Asparagine-rich antigen Pfa35-2 (PF3D7_0105700), Plasmodium falciparum

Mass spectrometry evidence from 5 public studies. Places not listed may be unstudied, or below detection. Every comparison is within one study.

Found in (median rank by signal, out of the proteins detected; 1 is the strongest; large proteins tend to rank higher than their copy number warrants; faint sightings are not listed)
  gametocytes | rank 1100 of 4300 (1 study)
  cultured cells | rank 1700 of 3800 (2 studies, 1200 to 2300)

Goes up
  Plasmodium falciparum parasites in cultured human red blood cells, whole cell lysate; GID1 knockout vs wild type: 1.7x (n=5)
  Plasmodium falciparum parasites in cultured human red blood cells, whole cell lysate; GID2 knockout vs wild type: 1.7x (n=5)

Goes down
  Plasmodium falciparum gametocytes in cultured human red blood cells; GD1 knockout vs wild type, day 5: 3x (n=5)

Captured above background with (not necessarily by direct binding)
  streptavidin pull-downs from Plasmodium falciparum NF54 gametocytes; Md1-TurboID with biotin vs untagged wild type: quantified only in Md1-TurboID +biotin (n=3)
  streptavidin pull-downs from Plasmodium falciparum 3D7-iGP stage III gametocytes grown in human erythrocytes; SPM3-BirA*-GFP pull-down vs parental control pull-down: 3.3x (n=3)
  anti-FLAG pull-downs from stage V gametocytes of Plasmodium falciparum NF54/iGP2; Pfs230-FLAG pull-down vs wild-type (untagged) pull-down: 2.7x (n=3)